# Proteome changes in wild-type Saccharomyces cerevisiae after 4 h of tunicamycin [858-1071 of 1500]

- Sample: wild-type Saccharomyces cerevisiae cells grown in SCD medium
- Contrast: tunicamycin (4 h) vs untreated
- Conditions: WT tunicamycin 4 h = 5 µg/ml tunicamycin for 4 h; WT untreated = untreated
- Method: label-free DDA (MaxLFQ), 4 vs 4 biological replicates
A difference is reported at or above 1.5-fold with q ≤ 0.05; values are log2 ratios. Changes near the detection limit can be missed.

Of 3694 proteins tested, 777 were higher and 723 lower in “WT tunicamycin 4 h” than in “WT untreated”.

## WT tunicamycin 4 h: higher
SDS22 [P36047]: +1.1; GPT2 [P36148]: +1.1; NTA1 [P40354]: +1.1; WTM1 [Q12363]: +1.1; UFD1 [P53044]: +1.1; ALD4 [P46367]: +1.1; STB3 [Q12427]: +1.1; NMA2 [P53204]: +1.1; PEX1 [P24004]: +1.1; RRD2 [Q12461]: +1.1; LAM6 [Q08001]: +1.1; TRX2 [P22803]: +1.1; PNG1 [Q02890]: +1.1; DLD1 [P32891]: +1.1; NCR1 [Q12200]: +1.1; DPM1 [P14020]: +1.1; FAR8 [Q05040]: +1.1; PTK2 [P47116]: +1.1; MPD2 [Q99316]: +1.1; BNA3 [P47039]: +1.1.
NEO1 [P40527]: +1.1; ETR1 [P38071]: +1.1; GLC8 [P41818]: +1.1; ABP1 [P15891]: +1.1; UFE1 [P41834]: +1.0; ERJ5 [P43613]: +1.0; YTA7 [P40340]: +1.0; ACH1 [P32316]: +1.0; BEM4 [P39011]: +1.0; BBC1 [P47068]: +1.0; VAC14 [Q06708]: +1.0; TCO89 [Q08921]: +1.0; RIC1 [P40395]: +1.0; YPR098C [Q06089]: +1.0; TPS3 [P38426]: +1.0; QRI7 [P43122]: +1.0; CCW14 [O13547]: +1.0; TLG1 [Q03322]: +1.0; SAP1 [P39955]: +1.0; MID2 [P36027]: +1.0.
PHO8 [P11491]: +1.0; ASK10 [P48361]: +1.0; MDM10 [P18409]: +1.0; NPL4 [P33755]: +1.0; COQ3 [P27680]: +1.0; CHS1 [P08004]: +1.0; RGC1 [Q06108]: +1.0; VPS62 [P53285]: +1.0; FMN1 [Q03778]: +1.0; YLR257W [Q06146]: +1.0; RTT101 [P47050]: +1.0; GDI1 [P39958]: +1.0; PMT1 [P33775]: +1.0; CUE5 [Q08412]: +1.0; TAP42 [Q04372]: +1.0; IDP2 [P41939]: +1.0; SLM1 [P40485]: +1.0; PST2 [Q12335]: +1.0; PMT2 [P31382]: +1.0; PKH1 [Q03407]: +1.0.
PBA1 [Q05778]: +1.0; NHA1 [Q99271]: +1.0; YFR016C [P43597]: +1.0; GPI17 [Q04080]: +1.0; TPO5 [P36029]: +1.0; PEP1 [P32319]: +1.0; PNS1 [Q12412]: +1.0; YOL057W [Q08225]: +0.9; CAT5 [P41735]: +0.9; TPM1 [P17536]: +0.9; CTF18 [P49956]: +0.9; PET112 [P33893]: +0.9; CDC53 [Q12018]: +0.9; MCT1 [Q12283]: +0.9; YPR148C [Q06523]: +0.9; BCY1 [P07278]: +0.9; VPS45 [P38932]: +0.9; KEX2 [P13134]: +0.9; BNA6 [P43619]: +0.9; AIM2 [P39721]: +0.9.
INH1 [P01097]: +0.9; ATG26 [Q06321]: +0.9; WSC2 [P53832]: +0.9; RBK1 [P25332]: +0.9; SOL1 [P50278]: +0.9; KOG1 [P38873]: +0.9; EXG2 [P52911]: +0.9; KRE6 [P32486]: +0.9; FDC1 [Q03034]: +0.9; ABF2 [Q02486]: +0.9; SKG3 [Q06315]: +0.9; CWC21 [Q03375]: +0.9; AIP1 [P46680]: +0.9; MDR1 [P53258]: +0.9; YAP1801 [P38856]: +0.9; YMR027W [Q04371]: +0.9; YER152C [P10356]: +0.9; HOR7 [Q05827]: +0.9; GRX7 [P38068]: +0.9; GRX2 [P17695]: +0.9.
ADE16 [P54113]: +0.9; ROY1 [Q04847]: +0.9; SEC17 [P32602]: +0.9; GIP4 [P39732]: +0.9; VPS33 [P20795]: +0.9; SEC72 [P39742]: +0.9; CDC37 [P06101]: +0.9.

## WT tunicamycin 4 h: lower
UTP21 [Q06078]: -0.9; CMS1 [Q07897]: -0.9; MRH1 [Q12117]: -0.9; TRM10 [Q12400]: -0.9; DHR2 [P36009]: -0.9; RPS27B/RPS27A [P38711]: -0.9; TMA19 [P35691]: -0.9; GNP1 [P48813]: -0.9; SEM1 [O94742]: -0.9; RPS10A/RPS10B [Q08745]: -0.9; RPL20B/RPL20A [P0CX24]: -0.9.
RRP5 [Q05022]: -0.9; RPL11B/RPL11A [Q3E757]: -0.9; RPL14B/RPL14A [P38754]: -0.9; SPC19 [Q03954]: -0.9; SUR7 [P54003]: -0.9; RPL7A [P05737]: -0.9; MSN4 [P33749]: -0.9; PUS1 [Q12211]: -0.9; SPB1 [P25582]: -0.9; RPL19B/RPL19A [P0CX83]: -0.9; RPS25A [Q3E792]: -0.9.
RPL15A [P05748]: -0.9; VPS30 [Q02948]: -0.9; HTB2/HTB1 [P02294]: -0.9; CAF20 [P12962]: -0.9; RRP12 [Q12754]: -0.9; DEG1 [P31115]: -0.9; TOM20 [P35180]: -0.9; RPL9A [P05738]: -0.9; UTP25 [P40498]: -0.9; SHQ1 [P40486]: -0.9; TRM8 [Q12009]: -0.9.
MCM5 [P29496]: -0.9; TIF34 [P40217]: -0.9; NCS6 [P53088]: -0.9; RAD27 [P26793]: -0.9; RPL43B/RPL43A [P0CX26]: -0.9; RPS17B/RPS17A [P14127]: -0.9; RPS14A [P06367]: -0.9; RPL33A [P05744]: -0.9; DBP6 [P53734]: -0.9; RPL31A [P0C2H8]: -0.9; RPS20 [P38701]: -0.9.
RPS4B/RPS4A [P0CX36]: -0.9; GAR1 [P28007]: -0.9; RRP6 [Q12149]: -0.9; YML082W [Q04533]: -0.9; SMY2 [P32909]: -0.9; TRM112 [P53738]: -0.9; NUC1 [P08466]: -0.9; RPL24A [P04449]: -0.9; DRS1 [P32892]: -0.9; MRS3 [P10566]: -0.9; ASC1 [P38011]: -0.9.
STM1 [P39015]: -0.9; ELP3 [Q02908]: -0.9; RRP3 [P38712]: -0.9; ADE6 [P38972]: -0.9; ACL4 [Q03771]: -0.8; RPL21A [Q02753]: -0.8; RPL18B/RPL18A [P0CX50]: -0.8; MET6 [P05694]: -0.8; BCP1 [Q06338]: -0.8; RPS29A [P41057]: -0.8; YDL157C [Q12082]: -0.8.
RPS22B/RPS22A [Q3E7Y3]: -0.8; REF2 [P42073]: -0.8; YEF3 [P16521]: -0.8; MSH6 [Q03834]: -0.8; NOC3 [Q07896]: -0.8; RPL10 [P41805]: -0.8; RPS0B [P46654]: -0.8; RPS24B/RPS24A [P0CX32]: -0.8; ERB1 [Q04660]: -0.8; YIL002W-A [Q3E7Z5]: -0.8; SOK2 [P53438]: -0.8.
HAA1 [Q12753]: -0.8; RPL36A [P05745]: -0.8; RPL16B [P26785]: -0.8; FSH1 [P38777]: -0.8; MAK5 [P38112]: -0.8; RBG2 [P53295]: -0.8; RPP1A [P05318]: -0.8; SPT15 [P13393]: -0.8; HIS6 [P40545]: -0.8; NEW1 [Q08972]: -0.8; POP7 [P38291]: -0.8.
CDC34 [P14682]: -0.8; OST6 [Q03723]: -0.8; RPS30B/RPS30A [P0CX34]: -0.8; KAP123 [P40069]: -0.8; PPH3 [P32345]: -0.8; RPL1B/RPL1A [P0CX44]: -0.8; AST1 [P35183]: -0.8; RPL3 [P14126]: -0.8; CDS1 [P38221]: -0.8; TRP4 [P07285]: -0.8; RTT10 [Q08924]: -0.8.
SUA5 [P32579]: -0.8; MTR4 [P47047]: -0.8; IXR1 [P33417]: -0.8; NCL1 [P38205]: -0.8; EFB1 [P32471]: -0.8; EMG1 [Q06287]: -0.8; RPL34A/RPL34B [P87262]: -0.8; SPE3 [Q12074]: -0.8.